## Expansin-A1 (EXPA1), Arabidopsis thaliana

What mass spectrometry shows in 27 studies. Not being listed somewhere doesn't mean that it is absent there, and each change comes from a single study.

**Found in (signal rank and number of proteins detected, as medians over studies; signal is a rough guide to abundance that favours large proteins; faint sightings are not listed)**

- seed	rank 640 of 7800 (1 study)
- leaf	rank 1300 of 3700 (3 studies, 190 to 1400)
- shoot	rank 1600 of 5200 (4 studies, 510 to 3500)
- rosette	rank 1600 of 4600 (2 studies, 590 to 2600)
- whole plant	rank 1800 of 5600 (4 studies, 1200 to 2800)
- seedling	rank 1700 of 4300 (7 studies, 1400 to 3100)
- cell suspension culture	rank 2600 of 4800 (1 study)
- root	rank 4200 of 6600 (3 studies, 2500 to 4500)

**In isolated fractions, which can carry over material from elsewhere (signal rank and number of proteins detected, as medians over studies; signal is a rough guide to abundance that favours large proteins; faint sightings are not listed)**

- leaf nuclei, nuclear extract	rank 190 of 1600 (1 study)
- leaf apoplast, apoplastic fluid (Arabidopsis thaliana with Albugo candida)	rank 230 of 2000 (1 study)
- rosette, apoplast	rank 170 of 820 (1 study)
- leaf apoplast, apoplastic fluid (Arabidopsis thaliana with Albugo laibachii)	rank 460 of 2000 (1 study)
- leaf, cell wall	rank 510 of 2300 (1 study)
- leaf apoplast, apoplastic fluid	rank 510 of 1800 (1 study)

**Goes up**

- Albugo candida Nc2 infection (10 days) vs uninfected, in apoplastic fluid from leaves of Arabidopsis thaliana: 5.7-fold (n=3)

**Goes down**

- cold acclimation vs non-acclimated, in apoplastic cell wall-associated proteins extracted with CaCl2 from rosettes of Arabidopsis thaliana accession Col-0: 1.5-fold (n=4)
- nitrogen starvation vs control with nitrogen, in Arabidopsis thaliana Col-0 plants: 2.6-fold (n=4)

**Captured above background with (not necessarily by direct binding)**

- AtGRP7 RNA bait pull-down vs empty beads, in AtGRP7 RNA-bait pull-downs from nuclear protein extract of Arabidopsis thaliana seedlings vs empty-bead pull-downs from nuclear protein extract of Arabidopsis thaliana seedlings: 4.5-fold (n=4)
- pri-miR159a stem-loop RNA pull-down vs empty beads, in streptavidin bead pull-downs of nucleoplasmic extracts from aerial parts of 14-day-old Arabidopsis thaliana Col-0 plants: 4-fold (n=4)